## Nlrp1a NACHT, LRR and PYD domains-containing protein 1a, Mus musculus [Q2LKU9]

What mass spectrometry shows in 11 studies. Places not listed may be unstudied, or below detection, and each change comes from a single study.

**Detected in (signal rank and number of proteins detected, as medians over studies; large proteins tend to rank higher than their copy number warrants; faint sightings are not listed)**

- small cell lung cancer cells: rank 2500 of 5700 (1 study)
- cortical GFP-negative cells: rank 2600 of 4700 (1 study)
- bone marrow inflammatory monocytes: rank 3900 of 6700 (1 study)
- immortalized bone marrow-derived macrophages: rank 3400 of 5100 (1 study)
- IMG microglial cells: rank 4300 of 7700 (2 studies, 3700 to 4800)
- spinal cord macrophages: rank 5200 of 8400 (1 study)
- bone marrow-derived macrophages: rank 5300 of 7800 (1 study)

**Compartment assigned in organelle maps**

- cytoplasm: liver

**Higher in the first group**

- GATA-2 -77 enhancer mutant vs wild type, in FACS-sorted blood progenitor cells from mice: 6.9× (n=3)
- Compound 27 Elovl1 inhibitor (5 days) vs vehicle, in cytoplasmic fraction of bone marrow cells from INR leukemic mice co-cultured with bone marrow endothelial cells: 2× (n=3)